## TLR2 Toll-like receptor 2 in Bos taurus

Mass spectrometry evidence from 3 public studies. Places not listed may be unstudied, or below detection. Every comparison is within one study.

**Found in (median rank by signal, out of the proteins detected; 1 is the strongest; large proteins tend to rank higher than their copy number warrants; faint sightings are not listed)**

  sour cream (microbial community with Bos taurus) | #220 of 400 (1 study)
  milk somatic cells | #450 of 1500 (1 study)

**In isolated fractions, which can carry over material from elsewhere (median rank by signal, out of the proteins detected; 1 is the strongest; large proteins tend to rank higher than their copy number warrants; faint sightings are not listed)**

  milk, extracellular vesicles | #68 of 500 (1 study)